Ribosomal RNA small subunit methyltransferase E (PA0419) in Pseudomonas aeruginosa

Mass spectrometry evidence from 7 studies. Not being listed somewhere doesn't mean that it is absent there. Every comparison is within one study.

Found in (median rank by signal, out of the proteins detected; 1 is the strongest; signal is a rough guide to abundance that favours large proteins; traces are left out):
  cultured cells | rank 1400 of 3300 (7 studies, 1100 to 2100)
  cultured cells (Pseudomonas aeruginosa with Pseudomonas phage phiKZ) | rank 1500 of 3300 (1 study)
  intracellular in epithelial cells (Pseudomonas aeruginosa with Homo sapiens) | rank 2300 of 4200 (1 study)